# sigD RNA polymerase sigma-D factor in Bacillus subtilis [P10726]

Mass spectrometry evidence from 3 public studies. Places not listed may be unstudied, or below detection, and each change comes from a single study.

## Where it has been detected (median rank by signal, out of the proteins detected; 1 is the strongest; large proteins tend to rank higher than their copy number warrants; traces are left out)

cultured cells	rank 800 of 1900 (2 studies, 330 to 1300)

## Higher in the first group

60 min at 54 °C vs before heat shock, wild type — Bacillus subtilis cultures grown in LB medium at 37 °C — 2.6× (n=3)
60 min at 54 °C vs before heat shock, ymcA deletion — Bacillus subtilis cultures grown in LB medium at 37 °C — 2.3× (n=3)
transition phase vs late exponential phase, ymcA deletion — Bacillus subtilis 168 cells grown in LB — 2.3× (n=4)
transition phase vs late exponential phase, (p)ppGpp0 mutant — Bacillus subtilis 168 cells grown in LB — 1.7× (n=4)

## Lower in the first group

ymcA deletion vs wild type, late exponential phase — Bacillus subtilis 168 cells grown in LB — 3× (n=4)
20 h vs 8 h of biofilm growth — pellicle biofilm of Bacillus subtilis NCIB 3610 — 2.8× (n=3)
32 h vs 8 h of biofilm growth — pellicle biofilm of Bacillus subtilis NCIB 3610 — 4.1× (n=3)